## PLEOSDRAFT_34588 Aldo_ket_red domain-containing protein, Pleurotus ostreatus

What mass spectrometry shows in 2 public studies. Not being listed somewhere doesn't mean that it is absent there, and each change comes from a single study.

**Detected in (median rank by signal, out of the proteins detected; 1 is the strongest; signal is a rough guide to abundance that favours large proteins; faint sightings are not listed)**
* cultured cells; #820 of 3500 (2 studies, 730 to 900)

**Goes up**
* xylose only vs glucose only as carbon source — Pleurotus ostreatus mycelium grown in submerged culture — 1.7-fold (n=2)
* 70% glucose/30% xylose vs glucose only as carbon source — Pleurotus ostreatus mycelium grown in submerged culture — 2.1-fold (n=2)
* 30% glucose/70% xylose vs glucose only as carbon source — Pleurotus ostreatus mycelium grown in submerged culture — 1.7-fold (n=2)